Glutamyl-tRNA(Gln) amidotransferase subunit A, mitochondrial (qrsl1), Danio rerio

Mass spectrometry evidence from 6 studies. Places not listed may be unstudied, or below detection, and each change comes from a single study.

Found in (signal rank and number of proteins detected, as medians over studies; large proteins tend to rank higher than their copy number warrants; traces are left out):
sperm: #1500 of 4700 (1 study)
retina: #850 of 1300 (1 study)
ventricle: #2700 of 5000 (1 study)
embryo: #2700 of 3800 (1 study)
atrium: #3400 of 5300 (1 study)
larval trunk: #4000 of 6800 (1 study)
PAC2 cells: #4300 of 6400 (1 study)